Danio rerio Phosphatidylserine synthase 1 (ptdss1)

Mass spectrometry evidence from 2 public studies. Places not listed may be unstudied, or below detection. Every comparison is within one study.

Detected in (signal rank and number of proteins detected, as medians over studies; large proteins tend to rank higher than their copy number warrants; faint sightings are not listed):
PAC2 cells | no. 2200 of 6400 (1 study)
embryo | no. 3200 of 7700 (1 study)

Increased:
zebrafish PAC2 embryonic cell line cultured cells | day 28 (late stationary phase) vs day 4 (early exponential phase) | 1.9x (n=3)
zebrafish PAC2 embryonic cell line cultured cells | day 18 (early stationary phase) vs day 7 (mid-exponential phase) | 1.6x (n=3)